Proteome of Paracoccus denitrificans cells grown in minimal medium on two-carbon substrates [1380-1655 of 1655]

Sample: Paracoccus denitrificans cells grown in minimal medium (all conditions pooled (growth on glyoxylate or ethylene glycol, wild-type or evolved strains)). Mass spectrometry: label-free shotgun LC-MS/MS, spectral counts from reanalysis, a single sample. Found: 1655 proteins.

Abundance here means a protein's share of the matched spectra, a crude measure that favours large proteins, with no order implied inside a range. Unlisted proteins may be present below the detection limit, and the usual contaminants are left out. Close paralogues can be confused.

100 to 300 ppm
Gene	Accession	Name
ackA	A1B9S8	Acetate kinase
bapA	A0A2Z6L7Z9	Biofilm-associated protein
gfa	A1AXY8	Glutathione-dependent formaldehyde-activating enzyme
gpsA	A1B3J7	Glycerol-3-phosphate dehydrogenase [NAD(P)+]
ispDF	A1B890	Bifunctional enzyme IspD/IspF
lipB	A1B3D5	Octanoyltransferase
lpxC	A1BAK6	UDP-3-O-acyl-N-acetylglucosamine deacetylase
mnmG	A1AXX7	tRNA uridine 5-carboxymethylaminomethyl modification enzyme MnmG
mraY	A1AZK6	Phospho-N-acetylmuramoyl-pentapeptide-transferase
mutL	A1B5K3	DNA mismatch repair protein MutL
Pden_0056	A1AY29	N-formylglutamate amidohydrolase
Pden_0111	A1AY84	Uncharacterized protein
Pden_0113	A1AY86	NAD(+) hydrolase PdTIR
Pden_0224	A1AYJ4	Sigma54 specific transcriptional regulator, Fis family
Pden_0231	A1AYK1	Transcriptional regulator, LysR family
Pden_0236	A1AYK6	Oligopeptide/dipeptide ABC transporter, ATPase subunit
Pden_0523	A1AZE1	Rhodanese domain protein
Pden_0607	A1AZM5	Binding-protein-dependent transport systems inner membrane component
Pden_0635	A1AZQ3	NUDIX hydrolase
Pden_0788	A1B056	Replication-associated recombination protein A
Pden_0792	A1B060	ATP12 ATPase
Pden_0840	A1B0A8	Glycosyl transferase, group 1
Pden_0854	A1B0C2	MORN repeat-containing protein
Pden_0914	A1B0I1	Transcriptional regulator, MarR family
Pden_0975	A1B0P2	Putative phage repressor
Pden_1150	A1B164	Amino acid ABC transporter ATP-binding protein, PAAT family
Pden_1216	A1B1C7	Activator of Hsp90 ATPase 1 family protein
Pden_1243	A1B1F4	Nodulation protein E
Pden_1280	A1B1J1	Antifreeze glycopeptide polyprotein
Pden_1300	A1B1L1	AI-2E family transporter
Pden_1386	A1B1U3	Magnesium transporter MgtE
Pden_1396	A1B1V3	Glutamine amidotransferase class-I
Pden_1647	A1B2K0	TRAP dicarboxylate transporter, DctP subunit
Pden_1772	A1B2X5	Beta-lactamase domain protein
Pden_1896	A1B397	Choline dehydrogenase
Pden_1924	A1B3C4	ATP phosphoribosyltransferase regulatory subunit
Pden_1932	A1B3D1	DUF541 domain-containing protein
Pden_1948	A1B3E6	Glycosyl transferase family 2
Pden_1991	A1B3I9	Aldehyde dehydrogenase
Pden_1992	A1B3J0	Major facilitator superfamily MFS_1
Pden_2006	A1B3K4	Glycosyltransferase 61 catalytic domain-containing protein
Pden_2047	A1B3P5	Arginase
Pden_2101	A1B3U9	Methyltransferase
Pden_2136	A1B3Y4	Anthranilate synthase, component II
Pden_2164	A1B412	GatB/Yqey domain protein
Pden_2175	A1B423	Putative NAD(P)H nitroreductase
Pden_2215	A1B463	Ribosomal large subunit pseudouridine synthase D
Pden_2217	A1B465	Uncharacterized protein
Pden_2317	A1B4G4	ABC transporter permease
Pden_2383	A1B4M9	Isochorismatase
Pden_2411	A1B4Q5	Outer membrane efflux protein
Pden_2474	A1B4W7	ATPase, BadF/BadG/BcrA/BcrD type
Pden_2564	A1B557	Amino acid adenylation domain
Pden_2582	A1B575	Uracil-DNA glycosylase-like domain-containing protein
Pden_2653	A1B5E6	Efflux transporter, RND family, MFP subunit
Pden_2794	A1B5T4	DNA 3'-5' helicase
Pden_2804	A1B5U4	Dual-specificity RNA pseudouridine synthase RluA
Pden_2825	A1B5W5	Selenocysteine-specific elongation factor
Pden_2960	A1B6A0	5'-deoxynucleotidase
Pden_2993	A1B6D2	Pyrrolo-quinoline quinone
Pden_3092	A1B6M9	Uncharacterized protein
Pden_3133	A1B6S0	NADPH-dependent FMN reductase ArsH
Pden_3211	A1B6Z8	aldehyde dehydrogenase (NAD(+))
Pden_3297	A1B781	Heavy metal translocating P-type ATPase
Pden_3420	A1B7J7	Aminotransferase
Pden_3454	A1B7N1	Transcriptional regulator, LysR family
Pden_3468	A1B7P5	Putative transcriptional regulator, Crp/Fnr family
Pden_3477	A1B7Q4	Putative transcriptional regulator, MerR family
Pden_3490	A1B7R6	4-hydroxybenzoate 3-monooxygenase
Pden_3578	A1B802	3-keto-5-aminohexanoate cleavage protein
Pden_3707	A1B8D0	Co-chaperone DjlA N-terminal domain-containing protein
Pden_3790	A1B8L2	GCN5-related N-acetyltransferase
Pden_3822	A1B8P4	2-hydroxychromene-2-carboxylate isomerase
Pden_3889	A1B8W1	Acriflavin resistance protein
Pden_3893	A1B8W5	Septum formation initiator
Pden_3894	A1B8W6	Probable succinyl-diaminopimelate desuccinylase
Pden_3910	A1B8Y2	Endoribonuclease L-PSP
Pden_3933	A1B905	Transcriptional regulator, AraC family with amidase-like domain
Pden_4049	A1B9C1	D-lyxose ketol-isomerase
Pden_4104	A1B9H6	L-carnitine dehydratase/bile acid-inducible protein F
Pden_4202	A1B9S2	Hemin-degrading family protein
Pden_4325	A1BA45	Phosphate regulon transcriptional regulatory protein PhoB
Pden_4368	A1BA88	Sodium:dicarboxylate symporter
Pden_4414	A1BAD4	5-aminovalerate transaminase
Pden_4509	A1BAM9	YmdB family metallophosphoesterase
Pden_4519	A1BAN9	Activator of Hsp90 ATPase 1 family protein
Pden_4528	A1BAP8	Helix-turn-helix-domain containing protein, AraC type
Pden_4574	A1BAU3	Aldo/keto reductase
Pden_4603	A1BAX2	Putative ABC transporter binding protein component
Pden_4604	A1BAX3	Transcriptional regulator, IclR family
Pden_4727	A1BB94	Glucose sorbosone dehydrogenase
Pden_4804	A1BBH1	Phenylacetic acid degradation protein paaN
Pden_4806	A1BBH3	Phenylacetate-CoA oxygenase/reductase, PaaK subunit
Pden_4829	A1BBJ6	Periplasmic binding protein
Pden_4940	A1BBV6	Histidine utilization repressor
Pden_4943	A1BBV9	Extracellular solute-binding protein, family 1
Pden_5048	A1BC64	ABC transporter related protein
Pden_5082	A1BC98	L-glutamate ABC transporter ATP-binding protein
potA	A1BAX0	Spermidine/putrescine import ATP-binding protein PotA
priA	A1B4Z1	Replication restart protein PriA
ribA	A1B4M1	GTP cyclohydrolase-2
rimP	A1B584	Ribosome maturation factor RimP
tdk	A1B2U7	Thymidine kinase
trmD	A1B8V5	tRNA (guanine-N(1)-)-methyltransferase

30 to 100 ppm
Symbol	Accession	Protein name
bioD	A1B658	ATP-dependent dethiobiotin synthetase BioD
cobQ	A1B8D6	Cobyric acid synthase
fdhE	A1B5W6	Protein FdhE homolog
ftsQ	A1BAK9	Cell division protein FtsQ
fur	A1B1H1	Ferric uptake regulation protein
gph	A1B995	Phosphoglycolate phosphatase
leuD	A1B515	3-isopropylmalate dehydratase small subunit
macB1	A1B677	Macrolide export ATP-binding/permease protein MacB 1/2
miaA	A1B964	tRNA dimethylallyltransferase
mnmA	A1B9H0	tRNA-specific 2-thiouridylase MnmA
moaA	A1B4A2	GTP 3',8-cyclase
mtgA	A1B4D5	Biosynthetic peptidoglycan transglycosylase
Pden_0049	A1AY22	Amino acid/amide ABC transporter ATP-binding protein 1, HAAT family
Pden_0053	A1AY26	Amino acid/amide ABC transporter ATP-binding protein 2, HAAT family
Pden_0054	A1AY27	Phenylacetate-CoA ligase, putative
Pden_0087	A1AY60	Acylneuraminate cytidylyltransferase
Pden_0157	A1AYD0	Transcriptional regulator, LysR family
Pden_0172	A1AYE4	Benzoate-CoA ligase family
Pden_0187	A1AYF9	Transcriptional regulator, MarR family
Pden_0191	A1AYG3	Glyoxalase/bleomycin resistance protein/dioxygenase
Pden_0194	A1AYG6	FAS1-like dehydratase domain-containing protein
Pden_0210	A1AYI0	DUF1080 domain-containing protein
Pden_0220	A1AYJ0	Luciferase family protein
Pden_0264	A1AYN4	Type II toxin-antitoxin system HigB family toxin
Pden_0315	A1AYT5	Oxidoreductase domain protein
Pden_0401	A1AZ21	SH3, type 3 domain protein
Pden_0402	A1AZ22	NAD-dependent epimerase/dehydratase
Pden_0543	A1AZG1	dihydroneopterin aldolase
Pden_0546	A1AZG4	Monooxygenase, FAD-binding protein
Pden_0584	A1AZK2	Cell division protein FtsL
Pden_0638	A1AZQ6	TIGR01620 family protein
Pden_0645	A1AZR3	Peptide deformylase-like
Pden_0663	A1AZT1	TRAP transporter, 4TM/12TM fusion protein
Pden_0692	A1AZW0	Medium/long-chain acyl-CoA thioesterase YigI
Pden_0697	A1AZW5	Multisubunit potassium/proton antiporter, PhaB subunit / multisubunit potassium/proton antiporter, PhaA subunit
Pden_0718	A1AZY6	Amino acid ABC transporter membrane protein 2, PAAT family
Pden_0725	A1AZZ3	TonB family protein
Pden_0728	A1AZZ6	FAD-binding 9, siderophore-interacting domain protein
Pden_0817	A1B085	CreA family protein
Pden_0838	A1B0A6	Amino acid adenylation domain
Pden_0901	A1B0G8	Permease YjgP/YjgQ family protein
Pden_0902	A1B0G9	Permease YjgP/YjgQ family protein
Pden_0935	A1B0K2	Glyoxalase/bleomycin resistance protein/dioxygenase
Pden_1070	A1B0Y5	Regulatory protein, IclR
Pden_1183	A1B194	Transcriptional regulator, GntR family
Pden_1186	A1B197	Glutathione-independent formaldehyde dehydrogenase
Pden_1267	A1B1H8	NADH:ubiquinone oxidoreductase 17.2 kD subunit
Pden_1278	A1B1I9	HlyC/CorC family transporter
Pden_1286	A1B1J7	Multisubunit potassium/proton antiporter, PhaE subunit
Pden_1313	A1B1M4	PepSY domain-containing protein
Pden_1403	A1B1W0	NYN domain-containing protein
Pden_1435	A1B1Z2	Glutamine amidotransferase class-I
Pden_1439	A1B1Z6	ATP-dependent endonuclease
Pden_1523	A1B279	Putative restriction endonuclease
Pden_1564	A1B2C0	TRAP dicarboxylate transporter, DctM subunit
Pden_1652	A1B2K5	Hydrolase or acyltransferase
Pden_1681	A1B2N4	Monosaccharide ABC transporter substrate-binding protein, CUT2 family
Pden_1750	A1B2V3	Transferase hexapeptide repeat containing protein
Pden_1767	A1B2X0	Ferritin, Dps family protein
Pden_1783	A1B2Y6	histidine kinase
Pden_1796	A1B2Z9	GCN5-related N-acetyltransferase
Pden_1801	A1B304	Heat shock protein DnaJ domain protein
Pden_1806	A1B309	Binding-protein-dependent transport systems inner membrane component
Pden_1830	A1B333	Sterol-binding domain protein
Pden_1858	A1B361	Sulfotransferase family protein
Pden_1867	A1B370	Segregation and condensation protein A
Pden_1868	A1B371	beta-N-acetylhexosaminidase
Pden_1895	A1B396	DUF177 domain-containing protein
Pden_1897	A1B398	Betaine aldehyde dehydrogenase
Pden_1958	A1B3F6	UPF0262 protein Pden_1958
Pden_1986	A1B3I4	Cardiolipin synthase
Pden_2042	A1B3P0	Transport permease protein
Pden_2054	A1B3Q2	BstA-like C-terminal domain-containing protein
Pden_2106	A1B3V4	ErfK/YbiS/YcfS/YnhG family protein
Pden_2120	A1B3W8	dTDP-4-dehydrorhamnose reductase
Pden_2127	A1B3X5	ABC transporter related protein
Pden_2163	A1B411	Alcohol dehydrogenase GroES domain protein
Pden_2205	A1B453	Heat shock protein Hsp20
Pden_2220	A1B468	Adenosine deaminase
Pden_2242	A1B490	DUF5333 domain-containing protein
Pden_2259	A1B4A7	Ribonuclease T2
Pden_2295	A1B4E2	Glycosyl transferase, group 1
Pden_2298	A1B4E5	Glycosyl transferase, family 2
Pden_2316	A1B4G3	ABC transporter related protein
Pden_2376	A1B4M2	L,D-TPase catalytic domain-containing protein
Pden_2377	A1B4M3	Short-chain dehydrogenase/reductase SDR
Pden_2412	A1B4Q6	Membrane fusion protein (MFP) family protein
Pden_2441	A1B4T4	Serine/threonine protein kinase
Pden_2475	A1B4W8	Transcriptional regulator, GntR family
Pden_2540	A1B533	Precorrin-4 C11-methyltransferase
Pden_2547	A1B540	Short-chain dehydrogenase/reductase SDR
Pden_2565	A1B558	Putative esterase
Pden_2615	A1B5A8	Patatin
Pden_2656	A1B5E9	DNA helicase RecQ
Pden_2660	A1B5F3	Phytase-like domain-containing protein
Pden_2680	A1B5H3	Glucokinase
Pden_2689	A1B5I2	Flavin reductase domain protein, FMN-binding protein
Pden_2733	A1B5M3	Transmembrane protein
Pden_2754	A1B5P4	Short-chain dehydrogenase/reductase SDR
Pden_2811	A1B5V1	UDP-sulfoquinovose synthase
Pden_2849	A1B5Y9	PTS system fructose subfamily IIA component
Pden_2872	A1B612	PfkB domain protein
Pden_2932	A1B672	Gluconokinase
Pden_2941	A1B681	Efflux transporter, RND family, MFP subunit
Pden_2984	A1B6C3	Methyltransferase type 11
Pden_2990	A1B6C9	Two component transcriptional regulator, LuxR family
Pden_3048	A1B6I5	Monooxygenase, FAD-binding protein
Pden_3050	A1B6I7	Regulatory protein, IclR
Pden_3095	A1B6N2	Nickel-dependent hydrogenase, large subunit
Pden_3224	A1B711	Acyl-CoA dehydrogenase domain protein
Pden_3228	A1B715	Aldehyde dehydrogenase
Pden_3266	A1B750	Uncharacterized protein UPF0065
Pden_3305	A1B787	Filamentation induced by cAMP protein Fic
Pden_3335	A1B7B5	SH3, type 3 domain protein
Pden_3405	A1B7I2	Carbohydrate ABC transporter membrane protein 1, CUT1 family
Pden_3418	A1B7J5	Dimethylmenaquinone methyltransferase
Pden_3425	A1B7K2	Probable branched-chain-amino-acid aminotransferase
Pden_3432	A1B7K9	Transcriptional regulator, GntR family
Pden_3435	A1B7L2	Transcriptional regulator, GntR family
Pden_3447	A1B7M4	Efflux transporter, RND family, MFP subunit
Pden_3449	A1B7M6	RND efflux system, outer membrane lipoprotein, NodT family
Pden_3470	A1B7P7	Uncharacterized protein
Pden_3494	A1B7S0	Protocatechuate 3,4-dioxygenase, alpha subunit
Pden_3542	A1B7W8	Short-chain dehydrogenase/reductase SDR
Pden_3592	A1B816	Addiction module toxin, RelE/StbE family
Pden_3686	A1B8A9	Uncharacterized protein
Pden_3691	A1B8B4	ABC transporter related protein
Pden_3771	A1B8J3	Uncharacterized protein
Pden_3850	A1B8S2	Uncharacterized protein
Pden_3860	A1B8T2	ADP-ribose pyrophosphatase
Pden_3867	A1B8T9	DedA family protein
Pden_3870	A1B8U2	Cyclase/dehydrase
Pden_3905	A1B8X7	Glutamine amidotransferase domain-containing protein
Pden_3909	A1B8Y1	Lipid-A-disaccharide synthase
Pden_3945	A1B917	DNA-3-methyladenine glycosylase II
Pden_3954	A1B926	Rhomboid family protein
Pden_3995	A1B967	Isoprenyl transferase
Pden_4035	A1B9A7	Peptidoglycan glycosyltransferase
Pden_4074	A1B9E6	Transcriptional regulator, TetR family
Pden_4280	A1BA00	Transcriptional regulator, IclR family
Pden_4308	A1BA28	Lipoprotein, YaeC family
Pden_4367	A1BA87	Transcriptional regulator, LysR family
Pden_4385	A1BAA5	ABC transporter related protein
Pden_4403	A1BAC3	DUF1468 domain-containing protein
Pden_4421	A1BAE1	Phosphonate metabolism protein PhnM
Pden_4439	A1BAF9	Carbohydrate ABC transporter ATP-binding protein, CUT1 family
Pden_4473	A1BAJ3	Peptidase M23B
Pden_4478	A1BAJ8	Transcriptional regulator, LysR family
Pden_4558	A1BAS7	RNA polymerase, sigma-24 subunit, ECF subfamily
Pden_4571	A1BAU0	NAD-dependent epimerase/dehydratase
Pden_4625	A1BAZ4	Glu/Leu/Phe/Val dehydrogenase, dimerization region
Pden_4649	A1BB16	Extracellular solute-binding protein, family 1
Pden_4724	A1BB91	GreA/GreB family elongation factor
Pden_4740	A1BBA7	Two component transcriptional regulator, LuxR family
Pden_4744	A1BBB1	Uncharacterized protein
Pden_4762	A1BBC9	Uncharacterized protein
Pden_4811	A1BBH8	Beta-ketoadipyl-CoA thiolase
Pden_4856	A1BBM2	TRAP dicarboxylate transporter-DctP subunit
Pden_4926	A1BBU2	Amino acid ABC transporter ATP-binding protein, PAAT family
Pden_4961	A1BBX7	Extracellular solute-binding protein, family 5
Pden_4991	A1BC07	Alcohol dehydrogenase GroES domain protein
Pden_5031	A1BC47	ABC transporter related protein
Pden_5033	A1BC49	Biotin transporter
Pden_5040	A1BC56	Glycosyl transferase, group 1
Pden_5058	A1BC74	Transcriptional regulator, TetR family
Pden_5102	A1BCB8	ATPase, P-type (Transporting), HAD superfamily, subfamily IC
Pden_5103	A1BCB9	Poly-beta-hydroxybutyrate polymerase domain protein
pqqC	A1B4K7	Pyrroloquinoline-quinone synthase
purS	A1B600	Phosphoribosylformylglycinamidine synthase subunit PurS
tatC	A1B0H6	Sec-independent protein translocase protein TatC
tilS	A1AZV7	tRNA(Ile)-lysidine synthase
trmJ	A1B8C1	tRNA (cytidine/uridine-2'-O-)-methyltransferase TrmJ